**Equus caballus DNAJC10 DnaJ (Hsp40) homolog, subfamily C, member 10**

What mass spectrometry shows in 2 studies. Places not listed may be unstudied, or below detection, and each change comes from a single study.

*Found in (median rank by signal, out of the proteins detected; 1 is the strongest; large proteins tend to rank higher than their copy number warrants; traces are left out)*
  myofibroblasts  rank 1400 of 3200 (1 study)
  right ventricle  rank 2800 of 4600 (1 study)
  left atrium  rank 2900 of 4500 (1 study)
  right atrium  rank 3000 of 4800 (1 study)
  left ventricle  rank 2900 of 4500 (1 study)